**VIT_13s0047g01160, 60S ribosomal protein L13, Vitis vinifera [D7TF52]**

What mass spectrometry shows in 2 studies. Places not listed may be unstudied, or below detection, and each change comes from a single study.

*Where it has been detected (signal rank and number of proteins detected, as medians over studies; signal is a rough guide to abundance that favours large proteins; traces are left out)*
leaf petiole (Vitis vinifera with Grapevine red blotch virus): no. 70 of 4000 (1 study)
leaf petiole: no. 87 of 3900 (1 study)
berry skin (Vitis vinifera with Vitis berlandieri with Vitis riparia): no. 290 of 1000 (1 study)
berry skin: no. 330 of 1000 (1 study)
leaf (Vitis vinifera with Grapevine red blotch virus): no. 520 of 2400 (1 study)
young leaf (Vitis vinifera with Grapevine red blotch virus): no. 540 of 2400 (1 study)
young leaf: no. 580 of 2400 (1 study)
leaf: no. 2000 of 2900 (1 study)